Title: kars1 Lysine--tRNA ligase, Danio rerio

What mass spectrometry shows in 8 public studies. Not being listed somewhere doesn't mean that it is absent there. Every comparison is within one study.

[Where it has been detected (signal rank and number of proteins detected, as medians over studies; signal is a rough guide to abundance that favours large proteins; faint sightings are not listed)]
- PAC2 cells; #180 of 6400 (1 study)
- gut; #61 of 480 (1 study)
- sperm; #260 of 4700 (1 study)
- liver; #500 of 5200 (1 study)
- embryo; #650 of 2700 (2 studies, 380 to 930)
- eye; #910 of 2700 (1 study)

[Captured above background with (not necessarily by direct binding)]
- AHA-labeled (4 mM, 48 h) vs unlabeled control — BONCAT (DBCO-agarose click) pull-downs from whole zebrafish larvae — 3.3x (n=3)